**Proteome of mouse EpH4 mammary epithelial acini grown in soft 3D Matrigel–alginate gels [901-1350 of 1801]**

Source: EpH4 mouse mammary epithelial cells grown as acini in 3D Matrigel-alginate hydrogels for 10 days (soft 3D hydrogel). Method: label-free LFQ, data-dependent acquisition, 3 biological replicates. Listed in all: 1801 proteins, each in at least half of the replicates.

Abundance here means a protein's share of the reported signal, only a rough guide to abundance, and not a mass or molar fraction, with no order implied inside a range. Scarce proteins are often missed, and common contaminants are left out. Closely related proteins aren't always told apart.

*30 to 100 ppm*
gene,accession,protein_name
Aacs,Q9D2R0,Acetoacetyl-CoA synthetase
Abcb7,Q61102,"Iron-sulfur clusters transporter ABCB7, mitochondrial"
Abcd3,P55096,ATP-binding cassette sub-family D member 3
Abcf1,Q6P542,ATP-binding cassette sub-family F member 1
Abhd14b,Q8VCR7,Putative protein-lysine deacylase ABHD14B
Acad10,Q8K370,Acyl-CoA dehydrogenase family member 10
Acad8,Q9D7B6,"Isobutyryl-CoA dehydrogenase, mitochondrial"
Acat2,Q8CAY6,"Acetyl-CoA acetyltransferase, cytosolic"
Aco1,P28271,Cytoplasmic aconitate hydratase
Acsl3,Q9CZW4,Fatty acid CoA ligase Acsl3
Actg1,P63260,"Actin, cytoplasmic 2"
Actl6a,Q9Z2N8,Actin-like protein 6A
Adk,P55264,Adenosine kinase
Adnp,Q9Z103,Activity-dependent neuroprotector homeobox protein
Adpgk,Q8VDL4,ADP-dependent glucokinase
Adrm1,Q9JKV1,Proteasomal ubiquitin receptor ADRM1
Adsl,P54822,Adenylosuccinate lyase
Adss2,P46664,Adenylosuccinate synthetase isozyme 2
Afdn,Q9QZQ1,Afadin
Afg3l2,Q8JZQ2,Mitochondrial inner membrane m-AAA protease component AFG3L2
Aga,Q64191,N(4)-(beta-N-acetylglucosaminyl)-L-asparaginase
Ahcyl1,Q80SW1,S-adenosylhomocysteine hydrolase-like protein 1
Aimp2,Q8R010,Aminoacyl tRNA synthase complex-interacting multifunctional protein 2
Alcam,Q61490,CD166 antigen
Aldh3a2,P47740,Aldehyde dehydrogenase family 3 member A2
Anp32a,O35381,Acidic leucine-rich nuclear phosphoprotein 32 family member A
Anp32b,Q9EST5,Acidic leucine-rich nuclear phosphoprotein 32 family member B
Anp32e,P97822,Acidic leucine-rich nuclear phosphoprotein 32 family member E
Ap1b1,O35643,AP-1 complex subunit beta-1
Ap1g1,P22892,AP-1 complex subunit gamma-1
Ap1m1,P35585,AP-1 complex subunit mu-1
Ap2a1,P17426,AP-2 complex subunit alpha-1
Ap2a2,P17427,AP-2 complex subunit alpha-2
Ap2s1,P62743,AP-2 complex subunit sigma
Apobr,Q8VBT6,Apolipoprotein B receptor
Apoo,Q9DCZ4,MICOS complex subunit Mic26
Apool,Q78IK4,MICOS complex subunit Mic27
Arf4,P61750,ADP-ribosylation factor 4
Arf5,P84084,ADP-ribosylation factor 5
Arl6ip5,Q8R5J9,PRA1 family protein 3
Arl8a,Q8VEH3,ADP-ribosylation factor-like protein 8A
Armc10,Q9D0L7,Armadillo repeat-containing protein 10
Arpc3,Q9JM76,Actin-related protein 2/3 complex subunit 3
Asl,Q91YI0,Argininosuccinate lyase
Atad1,Q9D5T0,Outer mitochondrial transmembrane helix translocase
Atp1b1,P14094,Sodium/potassium-transporting ATPase subunit beta-1
Atp2b1,G5E829,Plasma membrane calcium-transporting ATPase 1
Atp6v1g1,Q9CR51,V-type proton ATPase subunit G 1
Auh,Q9JLZ3,"Methylglutaconyl-CoA hydratase, mitochondrial"
Baz1b,Q9Z277,Tyrosine-protein kinase BAZ1B
Bcat2,O35855,"Branched-chain-amino-acid aminotransferase, mitochondrial"
Bcl2l13,P59017,Bcl-2-like protein 13
Blmh,Q8R016,Bleomycin hydrolase
Blvra,Q9CY64,Biliverdin reductase A
Blvrb,Q923D2,Flavin reductase (NADPH)
Bop1,P97452,Ribosome biogenesis protein BOP1
Bri3bp,Q8BXV2,BRI3-binding protein
Btf3l4,Q9CQH7,Transcription factor BTF3 homolog 4
Ca9,Q8VHB5,Carbonic anhydrase 9
Cacybp,Q9CXW3,Calcyclin-binding protein
Cad,B2RQC6,Multifunctional protein CAD
Calm3/Calm2/Calm1,P0DP28,Calmodulin-3
Calu,O35887,Calumenin
Capn1,O35350,Calpain-1 catalytic subunit
Capza1,P47753,F-actin-capping protein subunit alpha-1
Cast,P51125,Calpastatin
Cbr4,Q91VT4,3-oxoacyl-[acyl-carrier-protein] reductase
Cbx1,P83917,Chromobox protein homolog 1
Ccar1,Q8CH18,Cell division cycle and apoptosis regulator protein 1
Ccdc47,Q9D024,PAT complex subunit CCDC47
Cd63,P41731,CD63 antigen
Cfdp1,O88271,Craniofacial development protein 1
Cgn,P59242,Cingulin
Clta,O08585,Clathrin light chain A
Clybl,Q8R4N0,"Citramalyl-CoA lyase, mitochondrial"
Cmas,Q99KK2,N-acylneuraminate cytidylyltransferase
Cmpk1,Q9DBP5,UMP-CMP kinase
Cnn2,Q08093,Calponin-2
Coasy,Q9DBL7,Bifunctional coenzyme A synthase
Cope,O89079,Coatomer subunit epsilon
Copg2,Q9QXK3,Coatomer subunit gamma-2
Cops2,P61202,COP9 signalosome complex subunit 2
Cops5,O35864,COP9 signalosome complex subunit 5
Cpne1,Q8C166,Copine-1
Cpox,P36552,"Oxygen-dependent coproporphyrinogen-III oxidase, mitochondrial"
Cpq,Q9WVJ3,Carboxypeptidase Q
Cpt1a,P97742,"Carnitine O-palmitoyltransferase 1, liver isoform"
Crip1,P63254,Cysteine-rich protein 1
Crk,Q64010,Adapter molecule crk
Crocc,Q8CJ40,Rootletin
Csde1,Q91W50,Cold shock domain-containing protein E1
Csnk2a1,Q60737,Casein kinase II subunit alpha
Ctsl,P06797,Procathepsin L
Cyb5r1,Q9DB73,NADH-cytochrome b5 reductase 1
Cybc1,Q3TYS2,Cytochrome b-245 chaperone 1
Cyfip1/Cyfip2,Q7TMB8,Cytoplasmic FMR1-interacting protein 1
Dag1,Q62165,Dystroglycan 1
Dap3,Q9ER88,Small ribosomal subunit protein mS29
Dazap1,Q9JII5,DAZ-associated protein 1
Dbi,P31786,Acyl-CoA-binding protein
Dcakd,Q8BHC4,Dephospho-CoA kinase domain-containing protein
Dcps,Q9DAR7,m7GpppX diphosphatase
Dcxr,Q91X52,L-xylulose reductase
Ddt,O35215,D-dopachrome decarboxylase
Ddx1,Q91VR5,ATP-dependent RNA helicase DDX1
Ddx18,Q8K363,ATP-dependent RNA helicase DDX18
Ddx23,D3Z0M9,Probable ATP-dependent RNA helicase DDX23
Ddx27,Q921N6,Probable ATP-dependent RNA helicase DDX27
Ddx39a,Q8VDW0,ATP-dependent RNA helicase DDX39A
Ddx3x/D1Pas1,Q62167,ATP-dependent RNA helicase DDX3X
Ddx42,Q810A7,ATP-dependent RNA helicase DDX42
Dhrs1,Q99L04,Dehydrogenase/reductase SDR family member 1
Dhrs7,Q9CXR1,Dehydrogenase/reductase SDR family member 7
Dhrs7b,Q99J47,Dehydrogenase/reductase SDR family member 7B
Dnaja1,P63037,DnaJ homolog subfamily A member 1
Dnaja2,Q9QYJ0,DnaJ homolog subfamily A member 2
Dnm1l,Q8K1M6,Dynamin-1-like protein
Dync1i2,O88487,Cytoplasmic dynein 1 intermediate chain 2
Ebna1bp2,Q9D903,Probable rRNA-processing protein EBP2
Echdc3,Q9D7J9,"Enoyl-CoA hydratase domain-containing protein 3, mitochondrial"
Eef1b,O70251,Elongation factor 1-beta
Ehd1,Q9WVK4,EH domain-containing protein 1
Eif2a,Q8BJW6,Eukaryotic translation initiation factor 2A
Eif2s2,Q99L45,Eukaryotic translation initiation factor 2 subunit 2
Eif3g,Q9Z1D1,Eukaryotic translation initiation factor 3 subunit G
Eif3k,Q9DBZ5,Eukaryotic translation initiation factor 3 subunit K
Eif4b,Q8BGD9,Eukaryotic translation initiation factor 4B
Eif4e,P63073,Eukaryotic translation initiation factor 4E
Eif5b,Q05D44,Eukaryotic translation initiation factor 5B
Elob,P62869,Elongin-B
Elp1,Q7TT37,Elongator complex protein 1
Emc2,Q9CRD2,ER membrane protein complex subunit 2
Emd,O08579,Emerin
Enah,Q03173,Protein enabled homolog
Epcam,Q99JW5,Epithelial cell adhesion molecule
Ergic1,Q9DC16,Endoplasmic reticulum-Golgi intermediate compartment protein 1
Ergic3,Q9CQE7,Endoplasmic reticulum-Golgi intermediate compartment protein 3
Ero1a,Q8R180,ERO1-like protein alpha
Erp29,P57759,Endoplasmic reticulum resident protein 29
Esyt2,Q3TZZ7,Extended synaptotagmin-2
Etf1,Q8BWY3,Eukaryotic peptide chain release factor subunit 1
Ethe1,Q9DCM0,"Persulfide dioxygenase ETHE1, mitochondrial"
F13a1,Q8BH61,Coagulation factor XIII A chain
Faf2,Q3TDN2,FAS-associated factor 2
Fah,P35505,Fumarylacetoacetase
FAM120A,Q6A0A9,Constitutive coactivator of PPAR-gamma-like protein 1
Fbln2,P37889,Fibulin-2
Fdxr,Q61578,"NADPH:adrenodoxin oxidoreductase, mitochondrial"
Fech,P22315,"Ferrochelatase, mitochondrial"
Fip1l1,Q9D824,Pre-mRNA 3'-end-processing factor FIP1
Fis1,Q9CQ92,Mitochondrial fission 1 protein
Fkbp11,Q9D1M7,Peptidyl-prolyl cis-trans isomerase FKBP11
Fkbp1a,P26883,Peptidyl-prolyl cis-trans isomerase FKBP1A
Fkbp2,P45878,Peptidyl-prolyl cis-trans isomerase FKBP2
Fxr2,Q9WVR4,RNA-binding protein FXR2
G3bp2,P97379,Ras GTPase-activating protein-binding protein 2
Galc,P54818,Galactocerebrosidase
Gar1,Q9CY66,H/ACA ribonucleoprotein complex subunit 1
Gars1,Q9CZD3,Glycine--tRNA ligase
Gart,Q64737,Trifunctional purine biosynthetic protein adenosine-3
Gatad2a,Q8CHY6,Transcriptional repressor p66 alpha
Gfus,P23591,GDP-L-fucose synthase
Ggh,Q9Z0L8,Gamma-glutamyl hydrolase
Gla,P51569,Alpha-galactosidase A
Glb1,P23780,Beta-galactosidase
Glrx,Q9QUH0,Glutaredoxin-1
Gm15114,B1B0X6,Predicted gene 15114
Gmfb,Q9CQI3,Glia maturation factor beta
Gnai2/Gnai1,P08752,Guanine nucleotide-binding protein G(i) subunit alpha-2
Gnb2,P62880,Guanine nucleotide-binding protein G(I)/G(S)/G(T) subunit beta-2
Gorasp2,Q99JX3,Golgi reassembly-stacking protein 2
Gpd1l,Q3ULJ0,Glycerol-3-phosphate dehydrogenase 1-like protein
Gps1,Q99LD4,COP9 signalosome complex subunit 1
Gpx1,P11352,Glutathione peroxidase 1
Gpx4,O70325,Phospholipid hydroperoxide glutathione peroxidase GPX4
Grpel1,Q99LP6,"GrpE protein homolog 1, mitochondrial"
Gspt1/Gspt2,Q8R050,Eukaryotic peptide chain release factor GTP-binding subunit ERF3A
Gtpbp4,Q99ME9,GTP-binding protein 4
Hagh,Q99KB8,"Hydroxyacylglutathione hydrolase, mitochondrial"
Hdgfl2,Q3UMU9,Hepatoma-derived growth factor-related protein 2
Hdhd5,Q91WM2,Haloacid dehalogenase-like hydrolase domain-containing 5
Hibch,Q8QZS1,"3-hydroxyisobutyryl-CoA hydrolase, mitochondrial"
Hid1,Q8R1F6,Protein HID1
Hmgn1,P18608,Non-histone chromosomal protein HMG-14
Hmox2,O70252,Heme oxygenase 2
Hnrnpd,Q60668,Heterogeneous nuclear ribonucleoprotein D0
Hnrnpdl,Q9Z130,Heterogeneous nuclear ribonucleoprotein D-like
Hnrnph2,P70333,Heterogeneous nuclear ribonucleoprotein H2
Hnrnpll,Q921F4,Heterogeneous nuclear ribonucleoprotein L-like
Hpcal1,P62748,Hippocalcin-like protein 1
Hsd17b8,P50171,(3R)-3-hydroxyacyl-CoA dehydrogenase
Hsph1,Q61699,Heat shock protein 105 kDa
Huwe1,Q7TMY8,E3 ubiquitin-protein ligase HUWE1
Iars2,Q8BIJ6,"Isoleucine--tRNA ligase, mitochondrial"
Ipo7,Q9EPL8,Importin-7
Itgav,P43406,Integrin alpha-V
Itgb4,A2A863,Integrin beta-4
Itgb5,O70309,Integrin beta-5
Itpr3,P70227,"Inositol 1,4,5-trisphosphate-gated calcium channel ITPR3"
Jup,Q02257,Junction plakoglobin
Kgd4,Q9CQX8,Alpha-ketoglutarate dehydrogenase component 4
Lamb3,Q61087,Laminin subunit beta-3
Lamc2,Q61092,Laminin subunit gamma-2
Lamtor1,Q9CQ22,Ragulator complex protein LAMTOR1
Lars1,Q8BMJ2,"Leucine--tRNA ligase, cytoplasmic"
Lclat1,Q3UN02,Lysocardiolipin acyltransferase 1
Lemd2,Q6DVA0,LEM domain-containing protein 2
Lin7c/Lin7a,O88952,Protein lin-7 homolog C
Lnpep,Q8C129,Leucyl-cystinyl aminopeptidase
Lrpap1,P55302,Alpha-2-macroglobulin receptor-associated protein
Lsm2,O35900,U6 snRNA-associated Sm-like protein LSm2
Lsm4,Q9QXA5,U6 snRNA-associated Sm-like protein LSm4
Lypla1,P97823,Acyl-protein thioesterase 1
Magoh/Magohb,P61327,Protein mago nashi homolog
Mapk1,P63085,Mitogen-activated protein kinase 1
Mapk3,Q63844,Mitogen-activated protein kinase 3
Marf1,Q8BJ34,Meiosis regulator and mRNA stability factor 1
Mars1,Q68FL6,"Methionine--tRNA ligase, cytoplasmic"
Mat2a,Q3THS6,S-adenosylmethionine synthase isoform type-2
Mat2b,Q99LB6,Methionine adenosyltransferase 2 subunit beta
Mcm2,P97310,DNA replication licensing factor MCM2
Mcm3,P25206,DNA replication licensing factor MCM3
Mcm5,P49718,DNA replication licensing factor MCM5
Mecp2,Q9Z2D6,Methyl-CpG-binding protein 2
Mesd,Q9ERE7,LRP chaperone MESD
Micos13,Q8R404,MICOS complex subunit MIC13
Mlec,Q6ZQI3,Malectin
Mob1a/Mob1b,Q921Y0,MOB kinase activator 1A
Mocs1,Q5RKZ7,Molybdenum cofactor biosynthesis protein 1
Mov10,P23249,Putative helicase MOV-10
Mpc2,Q9D023,Mitochondrial pyruvate carrier 2
Mpdu1,Q9R0Q9,Mannose-P-dolichol utilization defect 1 protein
Mpst,Q99J99,3-mercaptopyruvate sulfurtransferase
Mrpl37,Q921S7,Large ribosomal subunit protein mL37
Mrrf,Q9D6S7,"Ribosome-recycling factor, mitochondrial"
Mtch1,Q791T5,Mitochondrial carrier homolog 1
Mtnd5,P03921,NADH-ubiquinone oxidoreductase chain 5
Mtrex,Q9CZU3,Exosome RNA helicase MTR4
Mvp,Q9EQK5,Major vault protein
Myg1,Q9JK81,MYG1 exonuclease
Naglu,O88325,Alpha-N-acetylglucosaminidase
Napa,Q9DB05,Alpha-soluble NSF attachment protein
Nat10,Q8K224,RNA cytidine acetyltransferase
Naxd,Q9CZ42,ATP-dependent (S)-NAD(P)H-hydrate dehydratase
Ncln,Q8VCM8,BOS complex subunit NCLN
Ncoa5,Q91W39,Nuclear receptor coactivator 5
Ndufa10,Q99LC3,"NADH dehydrogenase [ubiquinone] 1 alpha subcomplex subunit 10, mitochondrial"
Ndufa2,Q9CQ75,NADH dehydrogenase [ubiquinone] 1 alpha subcomplex subunit 2
Ndufa5,Q9CPP6,NADH dehydrogenase [ubiquinone] 1 alpha subcomplex subunit 5
Ndufb10,Q9DCS9,NADH dehydrogenase [ubiquinone] 1 beta subcomplex subunit 10
Ndufb11,O09111,"NADH dehydrogenase [ubiquinone] 1 beta subcomplex subunit 11, mitochondrial"
Ndufb3,Q9CQZ6,NADH dehydrogenase [ubiquinone] 1 beta subcomplex subunit 3
Ndufb4,Q9CQC7,NADH dehydrogenase [ubiquinone] 1 beta subcomplex subunit 4
Ndufc2,Q9CQ54,NADH dehydrogenase [ubiquinone] 1 subunit C2
Ndufs5,Q99LY9,NADH dehydrogenase [ubiquinone] iron-sulfur protein 5
Ndufs6,P52503,"NADH dehydrogenase [ubiquinone] iron-sulfur protein 6, mitochondrial"
Ndufs8,Q8K3J1,"NADH dehydrogenase [ubiquinone] iron-sulfur protein 8, mitochondrial"
Ndufv2,Q9D6J6,"NADH dehydrogenase [ubiquinone] flavoprotein 2, mitochondrial"
Ndufv3,Q3U422,NADH:ubiquinone oxidoreductase core subunit V3
Nedd4,P46935,E3 ubiquitin-protein ligase NEDD4
Nedd8,P29595,Ubiquitin-like protein NEDD8
Nf2,P46662,Merlin
Nfs1,Q9Z1J3,Cysteine desulfurase
Nherf1,P70441,Na(+)/H(+) exchange regulatory cofactor NHE-RF1
Nhp2,Q9CRB2,H/ACA ribonucleoprotein complex subunit 2
Nipsnap3b,Q9CQE1,Protein NipSnap homolog 3B
Nln,Q91YP2,"Neurolysin, mitochondrial"
Noc2l,Q9WV70,Nucleolar complex protein 2 homolog
Npepl1,Q6NSR8,Probable aminopeptidase NPEPL1
Nsun2,Q1HFZ0,RNA cytosine C(5)-methyltransferase NSUN2
Nup107,Q8BH74,Nuclear pore complex protein Nup107
Nup133,Q8R0G9,Nuclear pore complex protein Nup133
Nup160,Q9Z0W3,Nuclear pore complex protein Nup160
Nup214,Q80U93,Nuclear pore complex protein Nup214
Nup54,Q8BTS4,Nuclear pore complex protein Nup54
Nup62,Q63850,Nuclear pore glycoprotein p62
Nup98,Q6PFD9,Nuclear pore complex protein Nup98-Nup96
Nutf2,P61971,Nuclear transport factor 2
Ociad1,Q9CRD0,OCIA domain-containing protein 1
Ogn,Q62000,Mimecan
Pabpn1,Q8CCS6,Polyadenylate-binding protein 2
Padi4,Q9Z183,Protein-arginine deiminase type-4
Pak2,Q8CIN4,Serine/threonine-protein kinase PAK 2
Papss1,Q60967,Bifunctional 3'-phosphoadenosine 5'-phosphosulfate synthase 1
Pcnp,Q6P8I4,PEST proteolytic signal-containing nuclear protein
Pdcd11,Q6NS46,Protein RRP5 homolog
Pdcd6,P12815,Programmed cell death protein 6
Pds5b,Q4VA53,Sister chromatid cohesion protein PDS5 homolog B
Pex14,Q9R0A0,Peroxisomal membrane protein PEX14
Picalm,Q7M6Y3,Phosphatidylinositol-binding clathrin assembly protein
Pigs,Q6PD26,GPI-anchor transamidase component PIGS
Pitpna,P53810,Phosphatidylinositol transfer protein alpha isoform
Pld3,O35405,5'-3' exonuclease PLD3
Plscr1,Q9JJ00,Phospholipid scramblase 1
Plxnb2,B2RXS4,Plexin-B2
Pnp,P23492,Purine nucleoside phosphorylase
Polr2a,P08775,DNA-directed RNA polymerase II subunit RPB1
Pon3,Q62087,Serum paraoxonase/lactonase 3
Ppm1g,Q61074,Protein phosphatase 1G
Ppp1cb,P62141,Serine/threonine-protein phosphatase PP1-beta catalytic subunit
Ppp2r5e/Ppp2r5a,Q61151,Serine/threonine-protein phosphatase 2A 56 kDa regulatory subunit epsilon isoform
Preb,Q9WUQ2,Guanine nucleotide-exchange factor SEC12
Prkaca/Prkacb,P05132,cAMP-dependent protein kinase catalytic subunit alpha
Prmt1,Q9JIF0,Protein arginine N-methyltransferase 1
Prpf3,Q922U1,U4/U6 small nuclear ribonucleoprotein Prp3
Prpf4,Q9DAW6,U4/U6 small nuclear ribonucleoprotein Prp4
Prpf40a,Q9R1C7,Pre-mRNA-processing factor 40 homolog A
Prxl2a,Q9CYH2,Peroxiredoxin-like 2A
Psip1,Q99JF8,PC4 and SFRS1-interacting protein
Psmc3,O88685,26S proteasome regulatory subunit 6A
Psmd4,O35226,26S proteasome non-ATPase regulatory subunit 4
Ptbp3,Q8BHD7,Polypyrimidine tract-binding protein 3
Ptges3,Q9R0Q7,Prostaglandin E synthase 3
Ptk7,Q8BKG3,Inactive tyrosine-protein kinase 7
Ptms,Q9D0J8,Parathymosin
Ptpn1,P35821,Tyrosine-protein phosphatase non-receptor type 1
Ptrh2,Q8R2Y8,"Peptidyl-tRNA hydrolase 2, mitochondrial"
Puf60,Q3UEB3,Poly(U)-binding-splicing factor PUF60
Pura,P42669,Transcriptional activator protein Pur-alpha
Pycr3,Q9DCC4,Pyrroline-5-carboxylate reductase 3
Pygb,Q8CI94,"Glycogen phosphorylase, brain form"
Rab31,Q921E2,Ras-related protein Rab-31
Rab5a,Q9CQD1,Ras-related protein Rab-5A
Rad21,Q61550,Double-strand-break repair protein rad21 homolog
Ranbp1,P34022,Ran-specific GTPase-activating protein
Ranbp3,Q9CT10,Ran-binding protein 3
Rbm25,B2RY56,RNA-binding protein 25
Rcc1,Q8VE37,Regulator of chromosome condensation
Rdh11,Q9QYF1,Retinol dehydrogenase 11
Rdx,P26043,Radixin
Rer1,Q9CQU3,Protein RER1
Rnaset2b/Rnaset2a,C0HKG6,Ribonuclease T2-B
Rnps1,Q99M28,RNA-binding protein with serine-rich domain 1
Rpl37a,P61514,Large ribosomal subunit protein eL43
Rplp2,P99027,Large ribosomal subunit protein P2
Rprd1b,Q9CSU0,Regulation of nuclear pre-mRNA domain-containing protein 1B
Rps27l,Q6ZWY3,Small ribosomal subunit protein eS27-like
Rtn1,Q8K0T0,Reticulon-1
Sae1,Q9R1T2,SUMO-activating enzyme subunit 1
Safb,D3YXK2,Scaffold attachment factor B1
Sardh,Q99LB7,"Sarcosine dehydrogenase, mitochondrial"
Sart1,Q9Z315,U4/U6.U5 tri-snRNP-associated protein 1
Sart3,Q9JLI8,"Spliceosome associated factor 3, U4/U6 recycling protein"
Scamp1,Q8K021,Secretory carrier-associated membrane protein 1
Scfd1,Q8BRF7,Sec1 family domain-containing protein 1
Scpep1,Q920A5,Retinoid-inducible serine carboxypeptidase
Sdhd,Q9CXV1,"Succinate dehydrogenase [ubiquinone] cytochrome b small subunit, mitochondrial"
Sdr39u1,Q5M8N4,Epimerase family protein SDR39U1
Sec11a,Q9R0P6,Signal peptidase complex catalytic subunit SEC11A
Sec13,Q9D1M0,Protein SEC13 homolog
Sec23a,Q01405,Protein transport protein Sec23A
Sec23b,Q9D662,Protein transport protein Sec23B
Sf3a2,Q62203,Splicing factor 3A subunit 2
Sf3a3,Q9D554,Splicing factor 3A subunit 3
Sgsh,Q9EQ08,Heparan N-sulfatase
Sh3bgrl,Q9JJU8,Adapter Sh3bgrl
Sin3a,Q60520,Paired amphipathic helix protein Sin3a
Slc16a1,P53986,Monocarboxylate transporter 1
Slc25a10,Q9QZD8,Mitochondrial dicarboxylate carrier
Slc25a12,Q8BH59,"Electrogenic aspartate/glutamate antiporter SLC25A12, mitochondrial"
Slc39a7,Q31125,Zinc transporter SLC39A7
Slc7a5,Q9Z127,Large neutral amino acids transporter small subunit 1
Smarcc2,Q6PDG5,SWI/SNF complex subunit SMARCC2
Smarce1,O54941,SWI/SNF-related matrix-associated actin-dependent regulator of chromatin subfamily E member 1
Smu1,Q3UKJ7,WD40 repeat-containing protein SMU1
Snrpa,Q62189,U1 small nuclear ribonucleoprotein A
Snrpe,P62305,Small nuclear ribonucleoprotein E
Sntb2,Q61235,Beta-2-syntrophin
Snw1,Q9CSN1,SNW domain-containing protein 1
Snx3,O70492,Sorting nexin-3
Spcs3,Q6ZWQ7,Signal peptidase complex subunit 3
Sqor,Q9R112,"Sulfide:quinone oxidoreductase, mitochondrial"
Srp68,Q8BMA6,Signal recognition particle subunit SRP68
Srprb,P47758,Signal recognition particle receptor subunit beta
Ssr1,Q9CY50,Translocon-associated protein subunit alpha
Stard10,Q9JMD3,START domain-containing protein 10
Stat3,P42227,Signal transducer and activator of transcription 3
Strap,Q9Z1Z2,Serine-threonine kinase receptor-associated protein
Stxbp2,Q64324,Syntaxin-binding protein 2
Sub1,P11031,Activated RNA polymerase II transcriptional coactivator p15
Sucla2,Q9Z2I9,"Succinate--CoA ligase [ADP-forming] subunit beta, mitochondrial"
Sumo1,P63166,Small ubiquitin-related modifier 1
Sun1,Q9D666,SUN domain-containing protein 1
Supt16h,Q920B9,FACT complex subunit SPT16
Surf4,Q64310,Surfeit locus protein 4
Swap70,Q6A028,Switch-associated protein 70
Sypl1,O09117,Synaptophysin-like protein 1
Tacstd2,Q8BGV3,Tumor-associated calcium signal transducer 2
Tamm41,Q3TUH1,"Phosphatidate cytidylyltransferase, mitochondrial"
Tars1,Q9D0R2,"Threonine--tRNA ligase 1, cytoplasmic"
Tbcd,Q8BYA0,Tubulin-specific chaperone D
Tbl1xr1,Q8BHJ5,F-box-like/WD repeat-containing protein TBL1XR1
Tbl2,Q9R099,Transducin beta-like protein 2
Tcea1,P10711,Transcription elongation factor A protein 1
Tcirg1,Q9JHF5,V-type proton ATPase subunit a
Tex101,Q9JMI7,Testis-expressed protein 101
Tfam,P40630,"Transcription factor A, mitochondrial"
Thop1,Q8C1A5,Thimet oligopeptidase
Timm50,Q9D880,Mitochondrial import inner membrane translocase subunit TIM50
Tjp1,P39447,Tight junction protein 1
Tln2,Q71LX4,Talin-2
Tmed2,Q9R0Q3,Transmembrane emp24 domain-containing protein 2
Tmed5,Q9CXE7,Transmembrane emp24 domain-containing protein 5
Tmem109,Q3UBX0,Voltage-gated monoatomic cation channel TMEM109
Tmem205,Q91XE8,Transmembrane protein 205
Tmem256,Q5F285,Transmembrane protein 256
Tmod3,Q9JHJ0,Tropomodulin-3
Tmx1,Q8VBT0,Thioredoxin-related transmembrane protein 1
Tnpo1/Tnpo2,Q8BFY9,Transportin-1
Top2b,Q64511,DNA topoisomerase 2-beta
Tor1aip1,Q921T2,Torsin-1A-interacting protein 1
Tpd52l2,Q9CYZ2,Tumor protein D54
Tpp2,Q64514,Tripeptidyl-peptidase 2
Tsn,Q62348,Translin
Tuba4a,P68368,Tubulin alpha-4A chain
Twf1,Q91YR1,Twinfilin-1
Txndc17,Q9CQM5,Thioredoxin domain-containing protein 17
Txnrd1,Q9JMH6,"Thioredoxin reductase 1, cytoplasmic"
U2af1,Q9D883,Splicing factor U2AF 35 kDa subunit
U2af2,P26369,Splicing factor U2AF 65 kDa subunit
U2surp,Q6NV83,U2 snRNP-associated SURP motif-containing protein
Uap1l1,Q3TW96,UDP-N-acetylhexosamine pyrophosphorylase-like protein 1
Uba2,Q9Z1F9,SUMO-activating enzyme subunit 2
Uba3,Q8C878,NEDD8-activating enzyme E1 catalytic subunit
Ubap2l,Q80X50,Ubiquitin-associated protein 2-like
Ube2d2/Ube2d3/Ube2d1/…,P62838,Ubiquitin-conjugating enzyme E2 D2
Ube2i,P63280,SUMO-conjugating enzyme UBC9
Ube2l3,P68037,Ubiquitin-conjugating enzyme E2 L3
Ubr4,A2AN08,E3 ubiquitin-protein ligase UBR4
Ubxn1,Q922Y1,UBX domain-containing protein 1
Ufl1,Q8CCJ3,E3 UFM1-protein ligase 1
Ugp2,Q91ZJ5,UTP--glucose-1-phosphate uridylyltransferase
Uqcr10,Q8R1I1,Cytochrome b-c1 complex subunit 9
Usp14,Q9JMA1,Ubiquitin carboxyl-terminal hydrolase 14
Usp39,Q3TIX9,Ubiquitin carboxyl-terminal hydrolase 39
Vamp3/Vamp2,P63024,Vesicle-associated membrane protein 3
Vim,P20152,Vimentin
Vps13c,Q8BX70,Intermembrane lipid transfer protein VPS13C
Vps29,Q9QZ88,Vacuolar protein sorting-associated protein 29
Vwa5a,Q99KC8,von Willebrand factor A domain-containing protein 5A
Wbp2,P97765,WW domain-binding protein 2
Wdr12,Q9JJA4,Ribosome biogenesis protein WDR12
Wdr18,Q4VBE8,WD repeat-containing protein 18
Wdr5,P61965,WD repeat-containing protein 5
Wfdc2,Q9DAU7,WAP four-disulfide core domain protein 2
Xpnpep1,Q6P1B1,Xaa-Pro aminopeptidase 1
Xrn2,Q9DBR1,5'-3' exoribonuclease 2
Yars1,Q91WQ3,"Tyrosine--tRNA ligase, cytoplasmic"
Zc3h18,Q0P678,Zinc finger CCCH domain-containing protein 18
Znf207,Q9JMD0,BUB3-interacting and GLEBS motif-containing protein ZNF207